== RHTO_07223 (Peptide alpha-N-acetyltransferase), Rhodotorula toruloides ==

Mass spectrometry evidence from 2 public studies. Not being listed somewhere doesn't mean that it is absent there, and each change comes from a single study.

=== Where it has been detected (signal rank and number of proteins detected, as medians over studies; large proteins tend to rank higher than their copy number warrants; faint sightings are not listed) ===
* cultured cells — rank 1200 of 2600 (2 studies, 1000 to 1400)

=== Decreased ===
* Rhodotorula toruloides cells grown on xylose in batch bioreactors; 120 h stationary phase vs 48 h exponential phase: 1.6x (n=3)
* Rhodotorula toruloides cells grown on xylose in batch bioreactors; 168 h late stationary phase vs 48 h exponential phase: 1.7x (n=3)